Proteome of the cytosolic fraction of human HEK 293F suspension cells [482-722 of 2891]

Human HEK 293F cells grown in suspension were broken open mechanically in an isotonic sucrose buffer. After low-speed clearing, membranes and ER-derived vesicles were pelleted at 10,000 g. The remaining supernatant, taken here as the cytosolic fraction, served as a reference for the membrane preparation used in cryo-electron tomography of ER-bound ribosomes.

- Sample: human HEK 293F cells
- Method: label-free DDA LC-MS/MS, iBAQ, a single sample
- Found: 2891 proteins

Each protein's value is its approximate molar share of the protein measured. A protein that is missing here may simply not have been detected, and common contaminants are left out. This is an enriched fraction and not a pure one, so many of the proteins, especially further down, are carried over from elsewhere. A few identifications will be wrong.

482. SNRPE, Small nuclear ribonucleoprotein E [P62304]  0.029%, usual location: cytoplasm and cytosol
483. PAK2, Serine/threonine-protein kinase PAK 2 [Q13177]  0.029%, usual location: cytoplasm and nucleus
484. PSMD8, 26S proteasome non-ATPase regulatory subunit 8 [P48556]  0.029%
485. PFKL, ATP-dependent 6-phosphofructokinase, liver type [P17858]  0.029%, usual location: cytoplasm
486. AIMP1, Aminoacyl tRNA synthase complex-interacting multifunctional protein 1 [Q12904]  0.029%, usual location: nucleus and cytoplasm
487. MARCKSL1, MARCKS-related protein [P49006]  0.029%, usual location: cytoplasm and cytoskeleton
488. PRMT5, Protein arginine N-methyltransferase 5 [O14744]  0.029%, usual location: cytoplasm and nucleus
489. TNPO1, Transportin-1 [Q92973]  0.028%, usual location: cytoplasm and nucleus
490. IQGAP1, Ras GTPase-activating-like protein IQGAP1 [P46940]  0.028%, usual location: cell membrane and nucleus
491. NONO, Non-POU domain-containing octamer-binding protein [Q15233]  0.028%, usual location: nucleus and nucleolus
492. TXNL1, Thioredoxin-like protein 1 [O43396]  0.028%, usual location: cytoplasm and nucleus
493. BLMH, Bleomycin hydrolase [Q13867]  0.028%, usual location: cytoplasm and cytoplasmic granule
494. P4HB, Protein disulfide-isomerase [P07237]  0.028%, usual location: endoplasmic reticulum and melanosome
495. DYNC1LI1, Cytoplasmic dynein 1 light intermediate chain 1 [Q9Y6G9]  0.028%, usual location: cytoplasm and chromosome
496. UCHL5, Ubiquitin carboxyl-terminal hydrolase isozyme L5 [Q9Y5K5]  0.028%, usual location: cytoplasm and nucleus
497. ACTR1A, Alpha-centractin [P61163]  0.028%, usual location: cytoplasm and cytoskeleton
498. RANGAP1, Ran GTPase-activating protein 1 [P46060]  0.028%, usual location: cytoplasm and nucleus
499. DNAJA2, DnaJ homolog subfamily A member 2 [O60884]  0.028%, usual location: membrane
500. SERPINB6, Serpin B6 [P35237]  0.027%, usual location: cytoplasm
501. FDPS, Farnesyl pyrophosphate synthase [P14324]  0.027%, usual location: cytoplasm
502. ATXN10, Ataxin-10 [Q9UBB4]  0.027%, usual location: cytoplasm and perinuclear region
503. ATP6V1A, V-type proton ATPase catalytic subunit A [P38606]  0.027%, usual location: cytoplasm and cytosol
504. ARL2, ADP-ribosylation factor-like protein 2 [P36404]  0.027%, usual location: mitochondrion and cytoplasm
505. ARPC2, Actin-related protein 2/3 complex subunit 2 [O15144]  0.027%, usual location: cytoplasm and cytoskeleton
506. COTL1, Coactosin-like protein [Q14019]  0.027%, usual location: cytoplasm and cytoskeleton
507. PSMC6, 26S proteasome regulatory subunit 10B [P62333]  0.027%, usual location: cytoplasm and nucleus
508. UBE2E2/UBE2E1, Ubiquitin-conjugating enzyme E2 E2 [Q96LR5]  0.027%
509. GABARAPL2, Gamma-aminobutyric acid receptor-associated protein-like 2 [P60520]  0.027%, usual location: cytoplasmic vesicle and autophagosome
510. FARSB, Phenylalanine--tRNA ligase beta subunit [Q9NSD9]  0.026%, usual location: cytoplasm
511. IPO5, Importin-5 [O00410]  0.026%, usual location: cytoplasm and nucleus
512. HNRNPF, Heterogeneous nuclear ribonucleoprotein F [P52597]  0.026%, usual location: nucleus and nucleoplasm
513. DDX1, ATP-dependent RNA helicase DDX1 [Q92499]  0.026%, usual location: nucleus and cytoplasm
514. SNRPD2, Small nuclear ribonucleoprotein Sm D2 [P62316]  0.026%, usual location: cytoplasm and cytosol
515. PAFAH1B1, Platelet-activating factor acetylhydrolase IB subunit beta [P43034]  0.026%, usual location: cytoplasm and cytoskeleton
516. MAT2B, Methionine adenosyltransferase 2 subunit beta [Q9NZL9]  0.026%
517. SFPQ, Splicing factor, proline- and glutamine-rich [P23246]  0.026%, usual location: nucleus and cytoplasm
518. AP1B1, AP-1 complex subunit beta-1 [Q10567]  0.026%, usual location: Golgi and cytoplasmic vesicle
519. VPS26A, Vacuolar protein sorting-associated protein 26A [O75436]  0.026%, usual location: cytoplasm and endosome membrane
520. ARL1, ADP-ribosylation factor-like protein 1 [P40616]  0.026%, usual location: Golgi and membrane
521. PDCL3, Phosducin-like protein 3 [Q9H2J4]  0.026%, usual location: cytoplasm and perinuclear region
522. DYNC1I2, Cytoplasmic dynein 1 intermediate chain 2 [Q13409]  0.026%, usual location: cytoplasm and cytoskeleton
523. RRM1, Ribonucleoside-diphosphate reductase large subunit [P23921]  0.026%, usual location: cytoplasm
524. ALDH9A1, 4-trimethylaminobutyraldehyde dehydrogenase [P49189]  0.026%, usual location: cytoplasm and cytosol
525. FARSA, Phenylalanine--tRNA ligase alpha subunit [Q9Y285]  0.025%, usual location: cytoplasm
526. KARS1, Lysine--tRNA ligase [Q15046]  0.025%, usual location: cytoplasm and cytosol
527. EIF4B, Eukaryotic translation initiation factor 4B [P23588]  0.025%
528. ARCN1, Coatomer subunit delta [P48444]  0.025%, usual location: cytoplasm and Golgi
529. EFTUD2, 116 kDa U5 small nuclear ribonucleoprotein component [Q15029]  0.025%, usual location: nucleus
530. MAPK1, Mitogen-activated protein kinase 1 [P28482]  0.025%, usual location: cytoplasm and cytoskeleton
531. AASDHPPT, L-aminoadipate-semialdehyde dehydrogenase-phosphopantetheinyl transferase [Q9NRN7]  0.025%, usual location: cytoplasm and cytosol
532. COPS2, COP9 signalosome complex subunit 2 [P61201]  0.025%, usual location: cytoplasm and nucleus
533. ARPC4, Actin-related protein 2/3 complex subunit 4 [P59998]  0.024%, usual location: cytoplasm and cytoskeleton
534. TWF1, Twinfilin-1 [Q12792]  0.024%, usual location: cytoplasm and cytoskeleton
535. PSMD12, 26S proteasome non-ATPase regulatory subunit 12 [O00232]  0.024%
536. RPL35, Large ribosomal subunit protein uL29 [P42766]  0.024%, usual location: cytoplasm
537. WDR1, WD repeat-containing protein 1 [O75083]  0.024%, usual location: cytoplasm and cytoskeleton
538. EIF3E, Eukaryotic translation initiation factor 3 subunit E [P60228]  0.024%, usual location: cytoplasm and nucleus
539. NANS, N-acetylneuraminate-9-phosphate synthase [Q9NR45]  0.024%
540. UBAP2L, Ubiquitin-associated protein 2-like [Q14157]  0.024%, usual location: nucleus and chromosome
541. TXNRD1, Thioredoxin reductase 1, cytoplasmic [Q16881]  0.024%, usual location: cytoplasm and nucleus
542. PRPS1, Ribose-phosphate pyrophosphokinase 1 [P60891]  0.024%
543. PPIB, Peptidyl-prolyl cis-trans isomerase B [P23284]  0.024%, usual location: virion and endoplasmic reticulum
544. GLUL, Glutamine synthetase [P15104]  0.024%, usual location: cytoplasm and cytosol
545. MLLT11, Protein AF1q [Q13015]  0.024%, usual location: nucleus and cytoplasm
546. GPR89B/GPR89A, Golgi pH regulator B [P0CG08]  0.024%, usual location: Golgi
547. ALDOC, Fructose-bisphosphate aldolase C [P09972]  0.024%
548. CARHSP1, Calcium-regulated heat-stable protein 1 [Q9Y2V2]  0.023%, usual location: cytoplasm and p-body
549. CD99, CD99 antigen [P14209]  0.023%, usual location: membrane
550. COPB2, Coatomer subunit beta' [P35606]  0.023%, usual location: cytoplasm and cytosol
551. RPS26/RPS26P11, Small ribosomal subunit protein eS26 [P62854]  0.023%, usual location: cytoplasm and cytosol
552. EIF3M, Eukaryotic translation initiation factor 3 subunit M [Q7L2H7]  0.023%, usual location: cytoplasm
553. WARS1, Tryptophan--tRNA ligase, cytoplasmic [P23381]  0.023%, usual location: cytoplasm
554. SNX3, Sorting nexin-3 [O60493]  0.023%, usual location: early endosome and cytoplasmic vesicle
555. HSPA4L, Heat shock 70 kDa protein 4L [O95757]  0.023%, usual location: cytoplasm and nucleus
556. MSH2, DNA mismatch repair protein Msh2 [P43246]  0.023%, usual location: nucleus and chromosome
557. CTTN, Src substrate cortactin [Q14247]  0.023%, usual location: cytoplasm and cytoskeleton
558. CBX3, Chromobox protein homolog 3 [Q13185]  0.023%, usual location: nucleus
559. SYAP1, Synapse-associated protein 1 [Q96A49]  0.023%, usual location: cytoplasm and perinuclear region
560. DHX15, ATP-dependent RNA helicase DHX15 [O43143]  0.023%, usual location: nucleus and nucleolus
561. PSMG3, Proteasome assembly chaperone 3 [Q9BT73]  0.022%
562. NSUN2, RNA cytosine C(5)-methyltransferase NSUN2 [Q08J23]  0.022%, usual location: nucleus and nucleolus
563. DENR, Density-regulated protein [O43583]  0.022%, usual location: cytoplasm
564. GYG1, Glycogenin-1 [P46976]  0.022%, usual location: cytoplasm and nucleus
565. PRRC1, Protein PRRC1 [Q96M27]  0.022%, usual location: Golgi and cytoplasm
566. MYH10, Myosin-10 [P35580]  0.022%, usual location: cell projection and lamellipodium
567. MIEN1, Migration and invasion enhancer 1 [Q9BRT3]  0.022%, usual location: cytoplasm and cytosol
568. ATG3, Ubiquitin-like-conjugating enzyme ATG3 [Q9NT62]  0.022%, usual location: cytoplasm
569. JPT1, Jupiter microtubule associated homolog 1 [Q9UK76]  0.022%, usual location: nucleus and cytoplasm
570. FKBP5, Peptidyl-prolyl cis-trans isomerase FKBP5 [Q13451]  0.022%, usual location: cytoplasm and nucleus
571. EZR, Ezrin [P15311]  0.022%, usual location: apical cell membrane and cell projection
572. PPP1CA, Serine/threonine-protein phosphatase PP1-alpha catalytic subunit [P62136]  0.022%, usual location: cytoplasm and nucleus
573. NDUFAF2, NADH dehydrogenase [ubiquinone] 1 alpha subcomplex assembly factor 2 [Q8N183]  0.022%, usual location: mitochondrion
574. NAE1, NEDD8-activating enzyme E1 regulatory subunit [Q13564]  0.022%, usual location: cell membrane
575. YWHAG, 14-3-3 protein gamma [P61981]  0.022%, usual location: cytoplasm and cytosol
576. GSR, Glutathione reductase, mitochondrial [P00390]  0.022%, usual location: mitochondrion and cytoplasm
577. CRKL, Crk-like protein [P46109]  0.021%
578. NAA15, N-alpha-acetyltransferase 15, NatA auxiliary subunit [Q9BXJ9]  0.021%, usual location: cytoplasm and nucleus
579. XPO5, Exportin-5 [Q9HAV4]  0.021%, usual location: nucleus and cytoplasm
580. USP14, Ubiquitin carboxyl-terminal hydrolase 14 [P54578]  0.021%, usual location: cytoplasm and cell membrane
581. DNAJB1, DnaJ homolog subfamily B member 1 [P25685]  0.021%, usual location: cytoplasm and nucleus
582. CLTA, Clathrin light chain A [P09496]  0.021%, usual location: cytoplasmic vesicle membrane and membrane
583. CAPZA2, F-actin-capping protein subunit alpha-2 [P47755]  0.021%
584. MAP2K2, Dual specificity mitogen-activated protein kinase kinase 2 [P36507]  0.021%, usual location: cytoplasm and membrane
585. YWHAH, 14-3-3 protein eta [Q04917]  0.021%
586. CD63, CD63 antigen [P08962]  0.021%, usual location: cell membrane and lysosome
587. RLIG1, RNA ligase 1 [Q8N999]  0.021%
588. EIF3J, Eukaryotic translation initiation factor 3 subunit J [O75822]  0.021%, usual location: cytoplasm
589. OTUB1, Ubiquitin thioesterase OTUB1 [Q96FW1]  0.021%, usual location: cytoplasm
590. RPL36, Large ribosomal subunit protein eL36 [Q9Y3U8]  0.021%, usual location: cytoplasm and cytosol
591. MAP4, Microtubule-associated protein 4 [P27816]  0.021%, usual location: cytoplasm and cytoskeleton
592. PAFAH1B3, Platelet-activating factor acetylhydrolase IB subunit alpha1 [Q15102]  0.021%, usual location: cytoplasm
593. FASTKD5, FAST kinase domain-containing protein 5, mitochondrial [Q7L8L6]  0.021%, usual location: mitochondrion
594. EIF4E, Eukaryotic translation initiation factor 4E [P06730]  0.021%, usual location: cytoplasm and p-body
595. IGF2BP3, Insulin-like growth factor 2 mRNA-binding protein 3 [O00425]  0.021%, usual location: nucleus and cytoplasm
596. BAX, Apoptosis regulator BAX [Q07812]  0.021%, usual location: mitochondrion and cytoplasm
597. RCC1, Regulator of chromosome condensation [P18754]  0.02%, usual location: nucleus and chromosome
598. SMC2, Structural maintenance of chromosomes protein 2 [O95347]  0.02%, usual location: nucleus and cytoplasm
599. PARP1, Poly [ADP-ribose] polymerase 1 [P09874]  0.02%, usual location: chromosome and nucleus
600. MAGED2, Melanoma-associated antigen D2 [Q9UNF1]  0.02%
601. BLVRB, Flavin reductase (NADPH) [P30043]  0.02%, usual location: cytoplasm
602. NARS1, Asparagine--tRNA ligase, cytoplasmic [O43776]  0.02%, usual location: cytoplasm
603. APEH, Acylamino-acid-releasing enzyme [P13798]  0.02%, usual location: cytoplasm
604. VAT1, Synaptic vesicle membrane protein VAT-1 homolog [Q99536]  0.02%, usual location: cytoplasm and mitochondrion
605. ABCF2, ATP-binding cassette sub-family F member 2 [Q9UG63]  0.02%
606. RFC2, Replication factor C subunit 2 [P35250]  0.02%, usual location: nucleus
607. CIAPIN1, Anamorsin [Q6FI81]  0.02%, usual location: cytoplasm and nucleus
608. DNAJC7, DnaJ homolog subfamily C member 7 [Q99615]  0.02%, usual location: cytoplasm and nucleus
609. H2AZ2/H2AZ1, Histone H2A.V [Q71UI9]  0.02%, usual location: nucleus and chromosome
610. NUDCD2, NudC domain-containing protein 2 [Q8WVJ2]  0.02%, usual location: chromosome and centromere
611. SEC61A1, Protein transport protein Sec61 subunit alpha isoform 1 [P61619]  0.02%, usual location: endoplasmic reticulum
612. SNX5, Sorting nexin-5 [Q9Y5X3]  0.02%, usual location: endosome and early endosome
613. DBNL, Drebrin-like protein [Q9UJU6]  0.02%, usual location: cytoplasm and cytoskeleton
614. CAD, Multifunctional protein CAD [P27708]  0.02%, usual location: cytoplasm and nucleus
615. BTF3, Transcription factor BTF3 [P20290]  0.02%, usual location: cytoplasm and nucleus
616. GSPT1, Eukaryotic peptide chain release factor GTP-binding subunit ERF3A [P15170]  0.02%
617. EWSR1, RNA-binding protein EWS [Q01844]  0.02%, usual location: nucleus and cytoplasm
618. GSTM3, Glutathione S-transferase Mu 3 [P21266]  0.02%, usual location: cytoplasm
619. PAFAH1B2, Platelet-activating factor acetylhydrolase IB subunit alpha2 [P68402]  0.02%, usual location: cytoplasm
620. DCTPP1, dCTP pyrophosphatase 1 [Q9H773]  0.019%, usual location: mitochondrion and nucleus
621. LAP3, Cytosol aminopeptidase [P28838]  0.019%, usual location: cytoplasm
622. RBM12, RNA-binding protein 12 [Q9NTZ6]  0.019%, usual location: nucleus
623. LASP1, LIM and SH3 domain protein 1 [Q14847]  0.019%, usual location: cytoplasm and cell cortex
624. GALK1, Galactokinase [P51570]  0.019%
625. PLPBP, Pyridoxal phosphate homeostasis protein [O94903]  0.019%
626. PPIL3, Peptidyl-prolyl cis-trans isomerase-like 3 [Q9H2H8]  0.019%
627. COPS5, COP9 signalosome complex subunit 5 [Q92905]  0.019%, usual location: cytoplasm and cytosol
628. DPYSL2, Dihydropyrimidinase-related protein 2 [Q16555]  0.019%, usual location: cytoplasm and cytosol
629. SH3BGRL, Adapter SH3BGRL [O75368]  0.019%, usual location: cytoplasm and cytosol
630. FUBP1, Far upstream element-binding protein 1 [Q96AE4]  0.019%, usual location: nucleus
631. PRPF19, Pre-mRNA-processing factor 19 [Q9UMS4]  0.019%, usual location: nucleus and nucleoplasm
632. SUGT1, Protein SGT1 homolog [Q9Y2Z0]  0.019%, usual location: cytoplasm and nucleus
633. EIF1, Eukaryotic translation initiation factor 1 [P41567]  0.019%, usual location: cytoplasm
634. CHORDC1, Cysteine and histidine-rich domain-containing protein 1 [Q9UHD1]  0.019%
635. CYRIB, CYFIP-related Rac1 interactor B [Q9NUQ9]  0.019%, usual location: membrane and mitochondrion
636. PPID, Peptidyl-prolyl cis-trans isomerase D [Q08752]  0.019%, usual location: cytoplasm and nucleus
637. NMT1, Glycylpeptide N-tetradecanoyltransferase 1 [P30419]  0.019%, usual location: cytoplasm and cytosol
638. MYG1, MYG1 exonuclease [Q9HB07]  0.019%, usual location: nucleus and nucleoplasm
639. CPNE3, Copine-3 [O75131]  0.019%, usual location: nucleus and cytoplasm
640. CLINT1, Clathrin interactor 1 [Q14677]  0.019%, usual location: cytoplasm and perinuclear region
641. XPNPEP1, Xaa-Pro aminopeptidase 1 [Q9NQW7]  0.019%, usual location: cytoplasm and cytosol
642. RPS10 [A0A1W2PQS6]  0.019%
643. ENO2, Gamma-enolase [P09104]  0.018%, usual location: cytoplasm and cell membrane
644. LSM8, U6 snRNA-associated Sm-like protein LSm8 [O95777]  0.018%, usual location: nucleus
645. TK1, Thymidine kinase, cytosolic [P04183]  0.018%, usual location: cytoplasm
646. KLC1, Kinesin light chain 1 [Q07866]  0.018%, usual location: cell projection and growth cone
647. TES, Testin [Q9UGI8]  0.018%, usual location: cytoplasm and cell junction
648. GFUS, GDP-L-fucose synthase [Q13630]  0.018%
649. PRDX5, Peroxiredoxin-5, mitochondrial [P30044]  0.018%, usual location: mitochondrion and cytoplasm
650. ADI1, Acireductone dioxygenase [Q9BV57]  0.018%, usual location: cytoplasm and nucleus
651. SMC4, Structural maintenance of chromosomes protein 4 [Q9NTJ3]  0.018%, usual location: nucleus and cytoplasm
652. GFPT1, Glutamine--fructose-6-phosphate aminotransferase [isomerizing] 1 [Q06210]  0.018%
653. ATP5MG, ATP synthase F(0) complex subunit g, mitochondrial [O75964]  0.018%, usual location: mitochondrion
654. HNRNPA3, Heterogeneous nuclear ribonucleoprotein A3 [P51991]  0.018%, usual location: nucleus
655. BUB3, Mitotic checkpoint protein BUB3 [O43684]  0.018%, usual location: nucleus and chromosome
656. DRG1, Developmentally-regulated GTP-binding protein 1 [Q9Y295]  0.018%, usual location: nucleus and cytoplasm
657. SLC29A1, Equilibrative nucleoside transporter 1 [Q99808]  0.018%, usual location: basolateral cell membrane and apical cell membrane
658. EIF2AK2, Interferon-induced, double-stranded RNA-activated protein kinase [P19525]  0.018%, usual location: cytoplasm and nucleus
659. CSNK2B, Casein kinase II subunit beta [P67870]  0.018%, usual location: nucleus
660. COPS8, COP9 signalosome complex subunit 8 [Q99627]  0.018%, usual location: cytoplasm and nucleus
661. PFAS, Phosphoribosylformylglycinamidine synthase [O15067]  0.018%, usual location: cytoplasm
662. USO1, General vesicular transport factor p115 [O60763]  0.018%, usual location: cytoplasm and cytosol
663. PGM2, Phosphopentomutase [Q96G03]  0.018%, usual location: cytoplasm and cytosol
664. PFDN2, Prefoldin subunit 2 [Q9UHV9]  0.018%, usual location: nucleus and cytoplasm
665. TARDBP, TAR DNA-binding protein 43 [Q13148]  0.018%, usual location: nucleus and cytoplasm
666. UCHL3, Ubiquitin carboxyl-terminal hydrolase isozyme L3 [P15374]  0.017%, usual location: cytoplasm
667. G6PD, Glucose-6-phosphate 1-dehydrogenase [P11413]  0.017%, usual location: cytoplasm and cytosol
668. COPB1, Coatomer subunit beta [P53618]  0.017%, usual location: cytoplasm and Golgi
669. OXSR1, Serine/threonine-protein kinase OSR1 [O95747]  0.017%, usual location: cytoplasm
670. PRPSAP2, Phosphoribosyl pyrophosphate synthase-associated protein 2 [O60256]  0.017%
671. PPIL1, Peptidyl-prolyl cis-trans isomerase-like 1 [Q9Y3C6]  0.017%, usual location: nucleus
672. RNPEP, Aminopeptidase B [Q9H4A4]  0.017%, usual location: secreted
673. IPO4, Importin-4 [Q8TEX9]  0.017%, usual location: cytoplasm and nucleus
674. HNRNPDL, Heterogeneous nuclear ribonucleoprotein D-like [O14979]  0.017%, usual location: nucleus and cytoplasm
675. SMS, Spermine synthase [P52788]  0.017%
676. MPI, Mannose-6-phosphate isomerase [P34949]  0.017%, usual location: cytoplasm
677. PSMD6, 26S proteasome non-ATPase regulatory subunit 6 [Q15008]  0.017%
678. RPL34, Large ribosomal subunit protein eL34 [P49207]  0.017%, usual location: cytoplasm and cytosol
679. UBL5, Ubiquitin-like protein 5 [Q9BZL1]  0.017%, usual location: cytoplasm and nucleus
680. SCRN1, Secernin-1 [Q12765]  0.017%, usual location: cytoplasm
681. VPS35, Vacuolar protein sorting-associated protein 35 [Q96QK1]  0.017%, usual location: cytoplasm and membrane
682. FLNA, Filamin-A [P21333]  0.017%, usual location: cytoplasm and cell cortex
683. DDAH1, N(G),N(G)-dimethylarginine dimethylaminohydrolase 1 [O94760]  0.017%
684. PRDX4, Peroxiredoxin-4 [Q13162]  0.017%, usual location: cytoplasm and endoplasmic reticulum
685. LRRC47, Leucine-rich repeat-containing protein 47 [Q8N1G4]  0.017%
686. SF3B3, Splicing factor 3B subunit 3 [Q15393]  0.016%, usual location: nucleus
687. COPS6, COP9 signalosome complex subunit 6 [Q7L5N1]  0.016%, usual location: nucleus and cytoplasm
688. PGP, Glycerol-3-phosphate phosphatase [A6NDG6]  0.016%
689. PLIN3, Perilipin-3 [O60664]  0.016%, usual location: lipid droplet and endosome membrane
690. SH3GLB1, Endophilin-B1 [Q9Y371]  0.016%, usual location: cytoplasm and Golgi
691. GPX1, Glutathione peroxidase 1 [P07203]  0.016%, usual location: cytoplasm and mitochondrion
692. PBDC1, Protein PBDC1 [Q9BVG4]  0.016%
693. PDLIM1, PDZ and LIM domain protein 1 [O00151]  0.016%, usual location: cytoplasm and cytoskeleton
694. DUSP3, Dual specificity protein phosphatase 3 [P51452]  0.016%, usual location: nucleus and cytoplasm
695. YTHDF2, YTH domain-containing family protein 2 [Q9Y5A9]  0.016%, usual location: cytoplasm and cytosol
696. NTPCR, Cancer-related nucleoside-triphosphatase [Q9BSD7]  0.016%
697. VPS29, Vacuolar protein sorting-associated protein 29 [Q9UBQ0]  0.016%, usual location: cytoplasm and membrane
698. STAU1, Double-stranded RNA-binding protein Staufen homolog 1 [O95793]  0.016%, usual location: cytoplasm and rough endoplasmic reticulum
699. RO60, RNA-binding protein RO60 [P10155]  0.016%, usual location: cytoplasm
700. QARS1, Glutamine--tRNA ligase [P47897]  0.016%, usual location: cytoplasm and cytosol
701. MSI2, RNA-binding protein Musashi homolog 2 [Q96DH6]  0.016%, usual location: cytoplasm
702. EEF1A2, Elongation factor 1-alpha 2 [Q05639]  0.016%, usual location: endoplasmic reticulum
703. SRI, Sorcin [P30626]  0.016%, usual location: cytoplasm and sarcoplasmic reticulum membrane
704. CORO1C, Coronin-1C [Q9ULV4]  0.016%, usual location: cell membrane and cell projection
705. IGF2BP2, Insulin-like growth factor 2 mRNA-binding protein 2 [Q9Y6M1]  0.016%, usual location: nucleus and cytoplasm
706. SULT1A1/SULT1A2, Sulfotransferase 1A1 [P50225]  0.016%, usual location: cytoplasm
707. GORASP2, Golgi reassembly-stacking protein 2 [Q9H8Y8]  0.016%, usual location: Golgi and endoplasmic reticulum
708. KPNA1, Importin subunit alpha-5 [P52294]  0.016%, usual location: cytoplasm and nucleus
709. VARS1, Valine--tRNA ligase [P26640]  0.016%
710. PGM3, Phosphoacetylglucosamine mutase [O95394]  0.016%
711. DFFA, DNA fragmentation factor subunit alpha [O00273]  0.016%, usual location: cytoplasm
712. FLNB, Filamin-B [O75369]  0.016%, usual location: cytoplasm and cell cortex
713. PDCD6, Programmed cell death protein 6 [O75340]  0.016%, usual location: endoplasmic reticulum and cytoplasmic vesicle
714. IPO9, Importin-9 [Q96P70]  0.016%, usual location: cytoplasm and nucleus
715. PTGR1, Prostaglandin reductase 1 [Q14914]  0.016%, usual location: cytoplasm
716. IFT25, Intraflagellar transport protein 25 homolog [Q9Y547]  0.016%, usual location: cell projection and cilium
717. SRSF1, Serine/arginine-rich splicing factor 1 [Q07955]  0.016%, usual location: cytoplasm and nucleus
718. ZPR1, Zinc finger protein ZPR1 [O75312]  0.015%, usual location: nucleus and nucleolus
719. DDX17, Probable ATP-dependent RNA helicase DDX17 [Q92841]  0.015%, usual location: nucleus and nucleolus
720. EXOG, Nuclease EXOG, mitochondrial [Q9Y2C4]  0.015%, usual location: mitochondrion
721. ADK, Adenosine kinase [P55263]  0.015%, usual location: nucleus and cytoplasm
722. DRAP1, Dr1-associated corepressor [Q14919]  0.015%, usual location: nucleus